**LAMA1, Uncharacterized protein in Gallus gallus**

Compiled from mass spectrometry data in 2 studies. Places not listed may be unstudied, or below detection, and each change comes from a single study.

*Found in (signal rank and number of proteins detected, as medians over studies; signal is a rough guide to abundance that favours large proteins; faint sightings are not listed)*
• midbrain [rank 2500 of 5800 (1 study)]

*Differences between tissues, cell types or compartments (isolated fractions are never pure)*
• Gallus gallus embryo cells; migrasomes (collagen) vs cell body: 3.1x higher (n=3)
• Gallus gallus embryo cells; migrasomes (trypsin) vs cell body: 3x higher (n=2)